## Pseudomonas aeruginosa PA14_41130 – Putative binding protein component of ABC transporter

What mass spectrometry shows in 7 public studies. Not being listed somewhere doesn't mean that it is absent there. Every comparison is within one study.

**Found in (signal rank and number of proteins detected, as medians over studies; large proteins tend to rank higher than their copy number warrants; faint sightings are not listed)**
- pellicle biofilm; no. 210 of 1800 (1 study)
- cultured cells; no. 910 of 2600 (6 studies, 470 to 1100)

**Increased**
- 6 h vs 1 h of growth — Pseudomonas aeruginosa PA14 liquid cultures — 1.8-fold (n=4)